Troponin T, slow skeletal muscle (Tnnt1) in Mus musculus

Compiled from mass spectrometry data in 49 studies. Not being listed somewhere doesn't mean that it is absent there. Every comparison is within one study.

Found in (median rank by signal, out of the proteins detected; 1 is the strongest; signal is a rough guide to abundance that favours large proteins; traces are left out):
  skeletal muscle fibers | rank 18 of 1700 (2 studies, 16 to 21)
  soleus muscle | rank 43 of 2700 (9 studies, middle half 20 to 59)
  muscle-tendon junction | rank 60 of 3400 (1 study)
  tendon | rank 82 of 3600 (1 study)
  diaphragm | rank 190 of 6100 (1 study)
  skeletal muscle | rank 200 of 3700 (9 studies, middle half 120 to 490)
  muscle stem cells | rank 940 of 6900 (1 study)
  muscle | rank 690 of 3500 (1 study)
  gastrocnemius muscle | rank 670 of 2700 (5 studies, 47 to 1900)
  quadriceps muscle | rank 830 of 3700 (2 studies, 780 to 880)
  C2C12 myotubes | rank 860 of 3800 (3 studies, 340 to 2400)
  brown adipose tissue | rank 1000 of 4300 (3 studies, 870 to 1600)
  triceps brachii muscle | rank 750 of 2000 (1 study)
  tibialis anterior muscle | rank 950 of 2500 (2 studies, 710 to 1200)
  back skin | rank 1400 of 3600 (1 study)
  forepaw | rank 1400 of 3500 (1 study)
  tail tendon | rank 1200 of 2300 (1 study)
  cardiac outflow tract | rank 2200 of 6200 (1 study)
  primary myoblasts | rank 2200 of 5000 (2 studies)
  pelvis | rank 2700 of 6100 (1 study)
  epididymal white adipose tissue | rank 2600 of 4800 (1 study)
  forearm bone | rank 3200 of 6400 (1 study)
  colon (Mus musculus with Citrobacter rodentium) | rank 3100 of 4700 (1 study)

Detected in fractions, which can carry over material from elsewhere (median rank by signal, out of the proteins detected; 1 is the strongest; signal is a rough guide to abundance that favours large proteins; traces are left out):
  skeletal muscle, myofibrillar fraction | rank 160 of 1100 (1 study)
  skeletal muscle, insoluble fraction | rank 220 of 1800 (1 study)
  tail tendon, soluble fraction | rank 540 of 2600 (1 study)

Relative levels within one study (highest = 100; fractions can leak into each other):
  skeletal muscle 100, muscle-tendon junction 60, tendon 22

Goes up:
  COX10 knockout vs wild type [gastrocnemius muscle of adult male mice]: 4.1-fold (n=3)
  ERK inhibitor (24 h) vs DMSO [primary myoblasts isolated from mouse gastrocnemius muscle and expanded in culture]: 4.6-fold (n=3)

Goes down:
  T-cadherin siRNA vs control siRNA [C2C12 mouse myotubes]: 1.6-fold (n=4)
  sorafenib vs DMSO [C2C12 mouse myotubes]: 2.8-fold (n=3)
  RDEB vs wild type, 3-4 weeks old [forepaws of mice]: 5-fold (n=3)
  RDEB vs wild type, 10 weeks old [forepaws of mice]: 3-fold (n=3)
  CCl4 vs olive oil control [liver of male C57BL/6 mice]: 1.3-fold (n=3)

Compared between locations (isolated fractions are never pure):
  fast-twitch vs slow-twitch fibres, wild type [single skeletal muscle fibres from mice]: 39-fold lower (n=4)
  tendon vs central muscle [soleus muscle of mice, dissected into parts]: 4-fold lower (n=4)
  tendon vs muscle-tendon junction [soleus muscle of mice, dissected into parts]: 2.8-fold lower (n=4)